Toxoplasma gondii putative rhoptry protein (TGGT1_315210)

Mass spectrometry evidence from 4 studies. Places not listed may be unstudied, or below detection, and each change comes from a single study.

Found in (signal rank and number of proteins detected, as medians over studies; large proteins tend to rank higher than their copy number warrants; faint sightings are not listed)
• tachyzoites  rank 1000 of 4400 (3 studies, 860 to 1200)
• cultured cells  rank 1400 of 2600 (1 study)

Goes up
• Toxoplasma gondii GT1 tachyzoites purified from infected human foreskin fibroblast cultures; iron depletion (deferoxamine) vs control: 1.6-fold (n=3)